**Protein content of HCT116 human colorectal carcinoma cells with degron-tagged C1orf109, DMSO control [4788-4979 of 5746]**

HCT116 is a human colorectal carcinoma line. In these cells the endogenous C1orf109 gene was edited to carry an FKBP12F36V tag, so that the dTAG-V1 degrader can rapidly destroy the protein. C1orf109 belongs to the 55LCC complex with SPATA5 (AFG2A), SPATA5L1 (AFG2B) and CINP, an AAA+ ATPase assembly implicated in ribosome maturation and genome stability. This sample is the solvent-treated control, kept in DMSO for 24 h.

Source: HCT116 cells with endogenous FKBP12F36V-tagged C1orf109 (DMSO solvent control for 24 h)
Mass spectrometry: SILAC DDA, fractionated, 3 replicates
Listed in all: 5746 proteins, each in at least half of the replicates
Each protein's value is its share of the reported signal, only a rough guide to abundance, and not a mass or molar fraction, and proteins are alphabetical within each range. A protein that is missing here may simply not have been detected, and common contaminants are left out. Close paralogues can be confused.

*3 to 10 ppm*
gene_name,protein
AFG2B,ATPase family gene 2 protein homolog B
ANO6,Anoctamin-6
APOBEC3C,DNA dC->dU-editing enzyme APOBEC-3C
ARFGEF1,Brefeldin A-inhibited guanine nucleotide-exchange protein 1
ARID4B,AT-rich interactive domain-containing protein 4B
ARMH3,Armadillo-like helical domain-containing protein 3
ASDURF,ASNSD1 upstream open reading frame protein
AURKA,Aurora kinase A
BAK1,Bcl-2 homologous antagonist/killer
BCL7A,B-cell CLL/lymphoma 7 protein family member A
BDH1,"D-beta-hydroxybutyrate dehydrogenase, mitochondrial"
BORCS5,BLOC-1-related complex subunit 5
BORCS7,BLOC-1-related complex subunit 7
C1orf198,Uncharacterized protein C1orf198
C2CD2,C2 domain-containing protein 2
CCDC127,Coiled-coil domain-containing protein 127
CDC26,Anaphase-promoting complex subunit CDC26
CDK17,Cyclin-dependent kinase 17
CENPB,Major centromere autoantigen B
CHDH,"Choline dehydrogenase, mitochondrial"
CLK3,Dual specificity protein kinase CLK3
CMTM4,CKLF-like MARVEL transmembrane domain-containing protein 4
COMMD9,COMM domain-containing protein 9
CPNE2,Copine-2
CREBBP,CREB-binding protein
CRELD2,Protein disulfide isomerase CRELD2
CYB5R4,Cytochrome b5 reductase 4
DHRS1,Dehydrogenase/reductase SDR family member 1
DNAJC21,DnaJ homolog subfamily C member 21
DOCK9,Dedicator of cytokinesis protein 9
DPH5,Diphthine methyl ester synthase
DUS1L,tRNA-dihydrouridine(16/17) synthase [NAD(P)(+)]-like
EPS8L1,Epidermal growth factor receptor kinase substrate 8-like protein 1
EZH2,Histone-lysine N-methyltransferase EZH2
FADD,FAS-associated death domain protein
FAM133B/FAM133A,Protein FAM133B
FAM83G,Protein FAM83G
FLAD1,FAD synthase
GEMIN8,Gem-associated protein 8
GPATCH1,G patch domain-containing protein 1
GTF2H4,General transcription factor IIH subunit 4
HTT,Huntingtin
IFI35,Interferon-induced 35 kDa protein
IMPACT,Protein IMPACT
ISOC2,Isochorismatase domain-containing protein 2
K7EQZ3,Kunitz-type protease inhibitor 2
LAMP3,Lysosome-associated membrane glycoprotein 3
LPCAT4,Lysophospholipid acyltransferase LPCAT4
LYSMD2,LysM and putative peptidoglycan-binding domain-containing protein 2
MAD2L1,Mitotic spindle assembly checkpoint protein MAD2A
MANBA,Beta-mannosidase
MCM3AP,Germinal-center associated nuclear protein
MGA,MAX gene-associated protein
MSRA,Mitochondrial peptide methionine sulfoxide reductase
MYL6B,Myosin light chain 6B
NDUFAF5,"Arginine-hydroxylase NDUFAF5, mitochondrial"
NOTCH1,Neurogenic locus notch homolog protein 1
NSD3,Histone-lysine N-methyltransferase NSD3
NUSAP1,Nucleolar and spindle-associated protein 1
OSBPL11,Oxysterol-binding protein-related protein 11
OTUD7B,OTU domain-containing protein 7B
PAAF1,Proteasomal ATPase-associated factor 1
PALS1,Protein PALS1
PDE6D,"Retinal rod rhodopsin-sensitive cGMP 3',5'-cyclic phosphodiesterase subunit delta"
PEX16,Peroxisomal membrane protein PEX16
PGM2L1,"Glucose 1,6-bisphosphate synthase"
PHF8,Histone lysine demethylase PHF8
PHLDA1,Pleckstrin homology-like domain family A member 1
PIK3CB,"Phosphatidylinositol 4,5-bisphosphate 3-kinase catalytic subunit beta isoform"
PLPP2,Phospholipid phosphatase 2
PLSCR1,Phospholipid scramblase 1
PRKAB1,5'-AMP-activated protein kinase subunit beta-1
RABGAP1L,Rab GTPase-activating protein 1-like
RBPMS2,RNA-binding protein with multiple splicing 2
RIMOC1,RAB7A-interacting MON1-CCZ1 complex subunit 1
RNF10,E3 ubiquitin-protein ligase RNF10
RNF17,RING finger protein 17
RRN3,RNA polymerase I-specific transcription initiation factor RRN3
RSAD1,"Radical S-adenosyl methionine domain-containing protein 1, mitochondrial"
SEPTIN3,Neuronal-specific septin-3
SERINC1,Serine incorporator 1
SLC67A1,Solute carrier family 67 member A1
SLC6A6,Sodium- and chloride-dependent taurine transporter
SMC5,Structural maintenance of chromosomes protein 5
SMG9,Nonsense-mediated mRNA decay factor SMG9
SPAST,Spastin
SUMF1,Formylglycine-generating enzyme
TACC2,Transforming acidic coiled-coil-containing protein 2
TBC1D17,TBC1 domain family member 17
TCAF1,TRPM8 channel-associated factor 1
THEM4,Acyl-coenzyme A thioesterase THEM4
TIMM29,Mitochondrial import inner membrane translocase subunit Tim29
TMEM192,Transmembrane protein 192
TMX3,Protein disulfide-isomerase TMX3
TNFAIP2,Tumor necrosis factor alpha-induced protein 2
TPRN,Taperin
TRAPPC6B,Trafficking protein particle complex subunit 6B
TRIM65,E3 ubiquitin-protein ligase TRIM65
TSPAN15,Tetraspanin-15
TXNDC15,Thioredoxin domain-containing protein 15
UNC119,Protein unc-119 homolog A
WRAP53,Telomerase Cajal body protein 1
YEATS4,YEATS domain-containing protein 4
ZBTB10,Zinc finger and BTB domain-containing protein 10
ZC3H7A,Zinc finger CCCH domain-containing protein 7A
ZNF143,Zinc finger protein 143

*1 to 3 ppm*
symbol,description
ABAT,"4-aminobutyrate aminotransferase, mitochondrial"
ABCB8,Mitochondrial potassium channel ATP-binding subunit
ACSM3,"Acyl-coenzyme A synthetase ACSM3, mitochondrial"
AFF4,AF4/FMR2 family member 4
AHCYL2,Adenosylhomocysteinase 3
ARID1B,AT-rich interactive domain-containing protein 1B
ATF7,Cyclic AMP-dependent transcription factor ATF-7
C2CD2L,Phospholipid transfer protein C2CD2L
CDCA5,Sororin
CDKAL1,Threonylcarbamoyladenosine tRNA methylthiotransferase
CEP55,Centrosomal protein of 55 kDa
CHURC1-FNTB,Protein farnesyltransferase subunit beta
COA4,"Cytochrome c oxidase assembly factor 4 homolog, mitochondrial"
CST3,Cystatin-C
CYP2W1,Cytochrome P450 2W1
DAPK3,Death-associated protein kinase 3
DCP1B,mRNA-decapping enzyme 1B
DNAJB2,DnaJ homolog subfamily B member 2
ERCC6L,DNA excision repair protein ERCC-6-like
EXOC6,Exocyst complex component 6
FARP1,"FERM, ARHGEF and pleckstrin domain-containing protein 1"
FOCAD,Focadhesin
FTSJ1,tRNA (cytidine(32)/guanosine(34)-2'-O)-methyltransferase
GDAP2,Ganglioside-induced differentiation-associated protein 2
GGPS1,Geranylgeranyl pyrophosphate synthase
GOLGA1,Golgin subfamily A member 1
GOLIM4,Golgi integral membrane protein 4
GPR107,Protein GPR107
GUSB,Beta-glucuronidase
HLA-DPB1,"HLA class II histocompatibility antigen, DP beta 1 chain"
JMJD1C,Probable JmjC domain-containing histone demethylation protein 2C
KANK2,KN motif and ankyrin repeat domain-containing protein 2
KLF5,Krueppel-like factor 5
MAP4K2,Mitogen-activated protein kinase kinase kinase kinase 2
MAPK9,Mitogen-activated protein kinase 9
MBD1,Methyl-CpG-binding domain protein 1
MED13,Mediator of RNA polymerase II transcription subunit 13
MFN1,Mitofusin-1
MICALL1,MICAL-like protein 1
MID1IP1,Mid1-interacting protein 1
MIER1,Mesoderm induction early response protein 1
MLPH,Melanophilin
MSMO1,Methylsterol monooxygenase 1
MTMR2,"Phosphatidylinositol-3,5-bisphosphate 3-phosphatase MTMR2"
NAA16,"N-alpha-acetyltransferase 16, NatA auxiliary subunit"
NBEAL2,Neurobeachin-like protein 2
NCAPG2,Condensin-2 complex subunit G2
NCK2,Cytoplasmic protein NCK2
NT5C3B,7-methylguanosine phosphate-specific 5'-nucleotidase
OASL,2'-5'-oligoadenylate synthase-like protein
OSBPL2,Oxysterol-binding protein-related protein 2
PARP14,Protein mono-ADP-ribosyltransferase PARP14
PIP4K2B,Phosphatidylinositol 5-phosphate 4-kinase type-2 beta
PPP1R11,E3 ubiquitin-protein ligase PPP1R11
PPP2R5A,Serine/threonine-protein phosphatase 2A 56 kDa regulatory subunit alpha isoform
PTDSS1,Phosphatidylserine synthase 1
RAB27B,Ras-related protein Rab-27B
RAPGEF6,Rap guanine nucleotide exchange factor 6
RBM4B,RNA-binding protein 4B
RHBDD2,Rhomboid domain-containing protein 2
SACS,Sacsin
SCAMP4,Secretory carrier-associated membrane protein 4
SCOC,Short coiled-coil protein
SEPHS2,"Selenide, water dikinase 2"
SLC35F2,Solute carrier family 35 member F2
SMARCA2,SWI/SNF-related matrix-associated actin-dependent regulator of chromatin subfamily A member 2
SOWAHC,Ankyrin repeat domain-containing protein SOWAHC
SSNA1,Microtubule nucleation factor SSNA1
TAF8,Transcription initiation factor TFIID subunit 8
TAGLN,Transgelin
TAX1BP1,Tax1-binding protein 1
TDRD3,Tudor domain-containing protein 3
TMEM68,DGAT1/2-independent enzyme synthesizing storage lipids
TP53BP2,Apoptosis-stimulating of p53 protein 2
TRUB2,"Pseudouridylate synthase TRUB2, mitochondrial"
TSC2,Tuberin
TSC22D4,TSC22 domain family protein 4
TUFT1,Tuftelin
UAP1L1,UDP-N-acetylhexosamine pyrophosphorylase-like protein 1
UGT8,2-hydroxyacylsphingosine 1-beta-galactosyltransferase
UNC93B1,Protein unc-93 homolog B1
USP6NL,USP6 N-terminal-like protein
XPO6,Exportin-6
ZBTB8OS,Protein archease
ZC3H8,Zinc finger CCCH domain-containing protein 8
ZNF451,E3 SUMO-protein ligase ZNF451